PF3D7_1244600 – ADP-ribosylation factor GTPase-activating protein in Plasmodium falciparum

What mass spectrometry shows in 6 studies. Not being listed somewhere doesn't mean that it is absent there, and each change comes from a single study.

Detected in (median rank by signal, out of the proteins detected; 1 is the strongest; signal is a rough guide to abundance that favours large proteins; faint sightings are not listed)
- stage V gametocytes; no. 190 of 2300 (1 study)
- asexual blood stage (Plasmodium falciparum with Homo sapiens); no. 740 of 5900 (1 study)
- cultured cells (Plasmodium falciparum with Homo sapiens); no. 710 of 2500 (1 study)
- cultured cells; no. 920 of 3800 (2 studies, 810 to 1000)
- gametocytes; no. 2200 of 4300 (1 study)

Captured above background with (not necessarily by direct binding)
- SPM3-BirA*-GFP pull-down vs parental control pull-down, in streptavidin pull-downs from Plasmodium falciparum 3D7-iGP stage III gametocytes grown in human erythrocytes: 2.5x (n=3)